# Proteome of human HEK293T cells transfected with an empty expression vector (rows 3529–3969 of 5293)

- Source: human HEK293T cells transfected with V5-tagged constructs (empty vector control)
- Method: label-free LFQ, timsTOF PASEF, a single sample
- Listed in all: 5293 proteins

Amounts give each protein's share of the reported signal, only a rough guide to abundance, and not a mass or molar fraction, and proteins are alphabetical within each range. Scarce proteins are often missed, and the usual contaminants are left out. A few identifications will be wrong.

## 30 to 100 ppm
gene name,accession
ABCC4,O15439
ABHD12,Q8N2K0
ABI2,Q9NYB9
ACAP2,Q15057
ACBD6,Q9BR61
ACP2,P11117
ACP6,Q9NPH0
ACTR5,Q9H9F9
ACTR8,Q9H981
ADAM10,O14672
ADD3,Q9UEY8
AGTPBP1,Q9UPW5
AKAP13,Q12802
ALDH6A1,Q02252
ALG11,Q2TAA5
ALG13,Q9NP73
ANK2,A0A5F9ZHA1
ANKHD1,Q8IWZ3
ANKLE2,Q86XL3
ANKMY2,Q8IV38
ANKRD13A/ANKRD13D,Q8IZ07
ANXA1,P04083
APLP2,Q06481
APP,P05067
ARFIP2,P53365
ARHGAP11A,Q6P4F7
ARHGAP5,Q13017
ARID2,Q68CP9
ARID3A,Q99856
ARMC8,Q8IUR7
ARMC9,Q7Z3E5
ASMTL,O95671
ATG4A,Q8WYN0
ATG4B,Q9Y4P1
ATG5,Q9H1Y0
AURKA,O14965
BICD2,Q8TD16
BICRA,Q9NZM4
BIRC6,Q9NR09
BORCS7,Q96B45
BPGM,P07738
BRD1,O95696
BRPF3,Q9ULD4
BTN2A1,Q7KYR7
CADM4,Q8NFZ8
CAMSAP3,Q9P1Y5
CAND2,O75155
CANT1,Q8WVQ1
CAP2,P40123
CAST,P20810
CBX8,Q9HC52
CCDC88A,Q3V6T2
CCDC93,Q567U6
CDC27,P30260
CDC42BPA,Q5VT25
CDC42BPB,Q9Y5S2
CENPB,P07199
CENPC,Q03188
CENPK,Q9BS16
CEP192,Q8TEP8
CEP41,Q9BYV8
CERT1,Q9Y5P4
CHAF1A,Q13111
CIR1,Q86X95
CLK4,Q9HAZ1
CLN5,O75503
CLP1,Q92989
CNNM3,Q8NE01
CNOT2,Q9NZN8
CNOT3,O75175
CNOT7,Q9UIV1
COQ8A,Q8NI60
COX11,Q9Y6N1
CSNK1G3/CSNK1G2,Q9Y6M4
CSTF2T,Q9H0L4
CTIF,O43310
CXorf38,Q8TB03
DAGLB,Q8NCG7
DCP2,Q8IU60
DDX51,Q8N8A6
DECR2,Q9NUI1
DENND6A,Q8IWF6
DFFB,O76075
DGCR8,Q8WYQ5
DHCR7,Q9UBM7
DHX40,Q8IX18
DIP2B,Q9P265
DIPK2A,Q8NDZ4
DLGAP5,Q15398
DNAJC1,Q96KC8
DNAJC3,Q13217
DNMT3A,Q9Y6K1
DOCK1,Q14185
DPH5,Q9H2P9
DPYSL4,O14531
DUS1L,Q6P1R4
DUSP9,Q99956
DYNC2I1,Q8WVS4
DYRK1A,Q13627
EGLN1,Q9GZT9
EIF2B4,Q9UI10
EIF4E2,O60573
EIF4EBP2,Q13542
ELF2,Q15723
EMC3,Q9P0I2
EML2,O95834
ENGASE,Q8NFI3
ENPP1,P22413
ENPP4,Q9Y6X5
ERC1,Q8IUD2
ERCC6L,Q2NKX8
ERGIC3,Q9Y282
ETHE1,O95571
EXD2,Q9NVH0
EXOC5,O00471
EXOC6B,Q9Y2D4
FADS2,O95864
FBXO28,Q9NVF7
FBXO30,Q8TB52
FKBP14,Q9NWM8
FNBP1L,Q5T0N5
FNDC3A,Q9Y2H6
FSAF1,Q8NDD1
FUCA2,Q9BTY2
FUOM,A2VDF0
FYN,P06241
GATD1,Q8NB37
GDPGP1,Q6ZNW5
GINS4,Q9BRT9
GIT1,Q9Y2X7
GMEB2,Q9UKD1
GNS,P15586
GOLGA1,Q92805
GOLM1,Q8NBJ4
GPAT4,Q86UL3
GPATCH1,Q9BRR8
GPN3,Q9UHW5
GPRASP2/GPRASP1,Q96D09
GPSM1,Q86YR5
GRIPAP1,Q4V328
GRK2,P25098
GRK6,P43250
GTF2H3,Q13889
HAUS2,Q9NVX0
HAUS6,Q7Z4H7
HEATR5A,Q86XA9
HEATR5B,Q9P2D3
HECTD4,Q9Y4D8
HERC2,O95714
HIP1R,O75146
HLTF,Q14527
HM13,Q8TCT9
HMMR,O75330
HOOK3,Q86VS8
HOXA13,P31271
HPS5,Q9UPZ3
HS2ST1,Q7LGA3
HSDL1,Q3SXM5
HSPA2,P54652
HSPB1,P04792
IAH1,Q2TAA2
IFIT5,Q13325
IFT20,Q8IY31
IGF1R,P08069
INA,Q16352
ING5,Q8WYH8
INO80,Q9ULG1
INPP4A,Q96PE3
INPPL1,O15357
INTS6,Q9UL03
INTS7,Q9NVH2
IQSEC1,Q6DN90
IREB2,P48200
IRGQ,Q8WZA9
KANSL2,Q9H9L4
KAT6A,Q92794
KDM2A,Q9Y2K7
KDSR,Q06136
KGD4,P82909
KIDINS220,Q9ULH0
KIF14,Q15058
KIF15,Q9NS87
KIF3A,Q9Y496
KRT8,P05787
L2HGDH,Q9H9P8
LAMB1,P07942
LASP1,Q14847
LEMD2,Q8NC56
LEMD3,Q9Y2U8
LHPP,Q9H008
LIG4,P49917
LIMD1,Q9UGP4
LMF2,Q9BU23
LNPEP,Q9UIQ6
LPCAT4,Q643R3
LPP,Q93052
LRRC41,Q15345
LRRC57,Q8N9N7
LRRC8A,Q8IWT6
LTN1,O94822
LUZP1,Q86V48
MAGI1,Q96QZ7
MAN1A1,P33908
MAP3K4,Q9Y6R4
MAP3K7,O43318
MAP4K5,Q9Y4K4
MAPK12,P53778
MAPT,I3L170
MAU2,Q9Y6X3
MAVS,Q7Z434
MAX,P61244
MBD1,Q9UIS9
MCFD2,Q8NI22
MED17,Q9NVC6
MED22,Q15528
MED24,O75448
MED8,Q96G25
METTL1,Q9UBP6
METTL13,Q8N6R0
METTL16,Q86W50
MFN1,Q8IWA4
MGAT2,Q10469
MGST3,O14880
MICALL1,Q8N3F8
MICU1,Q9BPX6
MIS18BP1,Q6P0N0
MMS22L,Q6ZRQ5
MNX1,P50219
MOCS3,O95396
MOXD1,Q6UVY6
MRGBP,Q9NV56
MRPL21,Q7Z2W9
MRPL22,Q9NWU5
MRPS11,P82912
MRPS17,Q9Y2R5
MTF2,Q9Y483
MTG1,Q9BT17
MTRF1L,Q9UGC7
MYDGF,Q969H8
MYH14,Q7Z406
MYO19,Q96H55
MZT2B/MZT2A,Q6NZ67
N4BP1,O75113
N4BP2,Q86UW6
NADK2,Q4G0N4
NAGK,Q9UJ70
NANP,Q8TBE9
NAT1,P18440
NAXD,Q8IW45
NCK2,O43639
NCOA7,Q8NI08
NDRG3,Q9UGV2
NEO1,Q92859
NFKBIE,O00221
NFU1,Q9UMS0
NGLY1,Q96IV0
NHEJ1,Q9H9Q4
NHERF2,Q15599
NIBAN2,Q96TA1
NID1,P14543
NLE1,Q9NVX2
NMNAT1,Q9HAN9
NOA1,Q8NC60
NOPCHAP1,Q8N5I9
NRDE2,Q9H7Z3
NT5C3A,Q9H0P0
NT5C3B,Q969T7
NUB1,Q9Y5A7
NUDT11/NUDT10/NUDT4/…,Q96G61
NUFIP1,Q9UHK0
OBI1,Q5W0B1
OCRL,Q01968
ORC5,O43913
OSBPL1A,Q9BXW6
PACS1,Q6VY07
PAF1,Q8N7H5
PANK4,Q9NVE7
PARD3,Q8TEW0
PARD6B,Q9BYG5
PARG,Q86W56
PARS2,Q7L3T8
PATJ,Q8NI35
PCCA,P05165
PCID2,Q5JVF3
PCYT1A,P49585
PDCD7,Q8N8D1
PDK2,Q15119
PDLIM3,Q53GG5
PFKFB2,O60825
PHF14,O94880
PHKA2,P46019
PIGT,Q969N2
PITHD1,Q9GZP4
PKN2,Q16513
PKP2,Q99959
PLCG2,P16885
PM20D2,Q8IYS1
POGLUT1,Q8NBL1
POLA1,P09884
POLG,P54098
POLR3E,Q9NVU0
POMP,Q9Y244
POMT1,Q9Y6A1
POU2F1,P14859
PPIG,Q13427
PPIH,O43447
PPP2R5A,Q15172
PRKACB,P22694
PRKCD,Q05655
PRMT7,Q9NVM4
PTGR3,Q8N4Q0
QSER1,Q2KHR3
QTRT1,Q9BXR0
R3HDM1,Q15032
RABEPK,Q7Z6M1
RAC3,P60763
RAD1,O60671
RANBP10,Q6VN20
RB1,P06400
RBBP9,O75884
RBM45,Q8IUH3
RCCD1,A6NED2
RCOR1,Q9UKL0
REXO4,Q9GZR2
RFX1,P22670
RGS10,O43665
RIPK1,Q13546
RNF214,Q8ND24
RNGTT,O60942
RNPC3,Q96LT9
RPS6KA1,Q15418
RPTOR,Q8N122
RRP15,Q9Y3B9
RSU1,Q15404
RTN4IP1,Q8WWV3
SELENOM,Q8WWX9
SEPHS2,Q99611
SETD1A,O15047
SETD7,Q8WTS6
SFXN3,Q9BWM7
SH3GLB2,Q9NR46
SH3PXD2B,A1X283
SKA3,Q8IX90
SLC27A4,Q6P1M0
SLC39A10,Q9ULF5
SLC4A2,P04920
SLC9A6,Q92581
SMAD5,Q99717
SMARCA1,P28370
SMC5,Q8IY18
SMG6,Q86US8
SNIP1,Q8TAD8
SNX18,Q96RF0
SPART,Q8N0X7
SPG21,Q9NZD8
SPINDOC,Q9BUA3
SPOUT1,Q5T280
SPRYD7,Q5W111
SQLE,Q14534
SRC,P12931
SRGAP2/SRGAP2C/SRGAP2B,O75044
SRPK2,P78362
SRSF12,Q8WXF0
STK4,Q13043
STRN4,Q9NRL3
STX16,O14662
SUGP1,Q8IWZ8
SURF2,Q15527
SURF6,O75683
SUZ12,Q15022
SYF2,O95926
SYNJ2BP,P57105
TAB2,Q9NYJ8
TAF5,Q15542
TAF6,P49848
TAFAZZIN,Q16635
TANK,Q92844
TASOR2,Q5VWN6
TAX1BP1,Q86VP1
TBC1D9B,Q66K14
TBK1,Q9UHD2
TBL1X/TBL1Y,O60907
TCEA1,P23193
TEX264,Q9Y6I9
TFAP2A,P05549
TIMELESS,Q9UNS1
TLE4,Q04727
TMED8,Q6PL24
TMEM97,Q5BJF2
TOP3A,Q13472
TRAF7,Q6Q0C0
TRAPPC1,Q9Y5R8
TRIM27,P14373
TRMT11,Q7Z4G4
TRMU,O75648
TRUB1,Q8WWH5
TSC1,Q92574
TTC28,Q96AY4
TTC38,Q5R3I4
TTC5,Q8N0Z6
TTC9C,Q8N5M4
TTF2,Q9UNY4
TTK,P33981
TXNDC15,Q96J42
TYW3,Q6IPR3
UACA,Q9BZF9
UBL7,Q96S82
UGT8,Q16880
URI1,O94763
USF1,P22415
USP16,Q9Y5T5
USP34,Q70CQ2
USP47,Q96K76
VCPIP1,Q96JH7
VMP1,Q96GC9
VPS13A,Q96RL7
VPS37C,A5D8V6
VPS50,Q96JG6
VPS52,Q8N1B4
VPS72,Q15906
VRK3,Q8IV63
WASL,O00401
WDFY1,Q8IWB7
WDR46,O15213
WDR81,Q562E7
WIPI2,Q9Y4P8
YAE1,Q9NRH1
YAP1,P46937
YEATS2,Q9ULM3
YIPF5,Q969M3
YJU2,Q9BW85
ZBTB11,O95625
ZC3H7A,Q8IWR0
ZKSCAN8,Q15776
ZMYM2,Q9UBW7
ZNF654,Q8IZM8
ZNF691,Q5VV52
ZWILCH,Q9H900

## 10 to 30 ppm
gene,accession
PRKAB2,O43741
WDR13,Q9H1Z4
ZNF609,O15014